**maip1, M-AAA protease-interacting protein 1, mitochondrial, Danio rerio [Q32LQ2]**

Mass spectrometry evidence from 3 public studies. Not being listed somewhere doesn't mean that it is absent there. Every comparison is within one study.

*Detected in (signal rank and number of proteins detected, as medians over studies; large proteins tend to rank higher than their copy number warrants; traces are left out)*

liver | rank 2400 of 5200 (1 study)
ventricle | rank 3200 of 5000 (1 study)
PAC2 cells | rank 4400 of 6400 (1 study)